# DNA damage-binding protein 1 (GLYMA_05G171400) in Glycine max [A0A368UI54]

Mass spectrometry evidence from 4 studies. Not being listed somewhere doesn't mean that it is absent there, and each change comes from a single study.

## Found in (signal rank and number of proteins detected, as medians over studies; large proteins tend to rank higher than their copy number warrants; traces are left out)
- root | rank 1500 of 5500 (1 study)
- leaf | rank 2700 of 7200 (1 study)
- radicle | rank 2000 of 3100 (1 study)
- seed | rank 2400 of 3500 (1 study)